# HEL-S-304 – 6-phosphogluconolactonase in Homo sapiens

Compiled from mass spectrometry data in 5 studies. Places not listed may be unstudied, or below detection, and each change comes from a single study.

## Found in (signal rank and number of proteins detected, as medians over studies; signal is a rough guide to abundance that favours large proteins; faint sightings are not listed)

T24 cells	#1400 of 5700 (1 study)
T2 cells	#1700 of 4700 (1 study)
craniopharyngioma	#2200 of 5300 (1 study)
blood platelets	#2100 of 4100 (1 study)
THP-1 cells	#3300 of 4800 (1 study)